# Escherichia coli yccS (Inner membrane protein YccS)

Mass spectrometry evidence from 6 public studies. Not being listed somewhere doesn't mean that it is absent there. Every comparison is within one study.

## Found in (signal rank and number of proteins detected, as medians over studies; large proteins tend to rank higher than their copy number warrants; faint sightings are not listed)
biofilm — no. 1600 of 2400 (1 study)

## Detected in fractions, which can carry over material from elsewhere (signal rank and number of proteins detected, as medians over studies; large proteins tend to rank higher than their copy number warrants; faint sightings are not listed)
cultured cells, protein aggregates — no. 310 of 2400 (1 study)
cultured cells, membrane vesicles, gradient fraction 4 — no. 420 of 2000 (1 study)
cultured cells, membrane vesicles, gradient fraction 3 — no. 410 of 1600 (1 study)
cultured cells, membrane vesicles, gradient fraction 5 — no. 470 of 2000 (1 study)
cultured cells, membrane vesicles, gradient fraction 6 — no. 570 of 2000 (1 study)

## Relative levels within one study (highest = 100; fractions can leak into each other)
fractions of cultured cells: membrane vesicles, gradient fraction 4 100, membrane vesicles, gradient fraction 3 86, membrane vesicles, gradient fraction 5 80, membrane vesicles, gradient fraction 6 61, down to membrane vesicles, gradient fraction 8 30
fractions of cultured cells: Tris/Triton X-100-soluble fraction 100, Tris/SDS-soluble fraction 45

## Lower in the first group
Escherichia coli BLR(DE3) cells grown in Luria Bertani broth | stationary phase (22 h) vs exponential phase (3 h) | 4.5× (n=5)
soluble fraction of E. coli delta metC cells grown in minimal medium to stationary phase | Resc4 expression vs natural metC expression | quantified only in metC soluble (n=3)

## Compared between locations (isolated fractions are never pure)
Escherichia coli K-12 MG1655 cells grown in LB to early stationary phase | Tris/Triton X-100-soluble fraction vs Tris-soluble fraction | quantified only in Triton-soluble (n=3)